Arabidopsis thaliana SYT5 (Synaptotagmin-5)

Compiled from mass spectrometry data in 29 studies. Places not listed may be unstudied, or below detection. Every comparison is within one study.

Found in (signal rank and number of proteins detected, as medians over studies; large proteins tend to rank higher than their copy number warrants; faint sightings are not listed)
• leaf trichomes; no. 270 of 940 (1 study)
• root; no. 1000 of 5700 (6 studies, 520 to 2300)
• leaf epidermis (Arabidopsis thaliana with Fusarium graminearum); no. 940 of 3600 (1 study)
• seed; no. 1700 of 7800 (1 study)
• leaf epidermis; no. 1300 of 3700 (1 study)
• leaf; no. 1700 of 3100 (3 studies, 1600 to 1800)
• rosette; no. 2200 of 4600 (2 studies, 2100 to 2300)
• seedling; no. 2100 of 4300 (7 studies, 1700 to 2700)
• shoot; no. 2400 of 5200 (4 studies, 1300 to 2900)
• cultured cells; no. 2000 of 3500 (3 studies, 1100 to 4100)
• cell suspension culture; no. 2600 of 4800 (1 study)
• whole plant; no. 3700 of 5400 (4 studies, 3000 to 4600)

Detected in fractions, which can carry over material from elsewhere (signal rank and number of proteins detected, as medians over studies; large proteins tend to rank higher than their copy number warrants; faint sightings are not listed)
• seed, monosomes; no. 1100 of 6300 (1 study)
• seed, polysomes; no. 1300 of 6400 (1 study)

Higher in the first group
• seeds of Arabidopsis thaliana accession Cvi-0 vs seeds of Arabidopsis thaliana accession Col-0 | Cvi-0 vs Col-0, imbibed seeds, monosomal fraction | 2.9× (n=3)

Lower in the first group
• seeds of Arabidopsis thaliana accession Cvi-0 | imbibed (48 h) vs after-ripened seeds, monosomal fraction | 2.6× (n=3)

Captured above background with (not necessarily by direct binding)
• streptavidin pull-downs from 7-day-old Arabidopsis thaliana seedlings expressing TurboID-Venus-ROP6 vs streptavidin pull-downs from 7-day-old Arabidopsis thaliana seedlings expressing TurboID-YFP | TurboID-ROP6 pull-down vs TurboID-YFP alone, both mock-treated | 17× (n=3)
• streptavidin pull-downs from 7-day-old Arabidopsis thaliana seedlings expressing TurboID-Venus-ROP6 vs streptavidin pull-downs from 7-day-old Arabidopsis thaliana seedlings expressing TurboID-YFP | TurboID-ROP6 pull-down vs TurboID-YFP alone, both IAA-treated | 28× (n=3)